**At4g22320 – Golgin family A protein, Arabidopsis thaliana**

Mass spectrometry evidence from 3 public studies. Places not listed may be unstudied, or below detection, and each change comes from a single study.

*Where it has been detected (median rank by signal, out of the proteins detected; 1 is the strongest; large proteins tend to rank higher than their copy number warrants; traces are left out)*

- whole plant [#6400 of 10000 (1 study)]

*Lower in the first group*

- Cvi-0 vs Col-0, imbibed seeds, monosomal fraction [seeds of Arabidopsis thaliana accession Cvi-0 vs seeds of Arabidopsis thaliana accession Col-0]: 3.1-fold (n=3)

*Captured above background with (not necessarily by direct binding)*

- SWP73B-YFP pull-down vs YFP-only control [anti-GFP pull-downs from three-week-old Arabidopsis thaliana plants]: 1000-fold (n=6)
- SWP73A-YFP pull-down vs YFP-only control [anti-GFP pull-downs from three-week-old Arabidopsis thaliana plants]: quantified only in SWP73A bait (n=6)
- SWI3D-YFP pull-down vs YFP-only control [anti-GFP pull-downs from three-week-old Arabidopsis thaliana plants]: quantified only in SWI3D bait (n=3)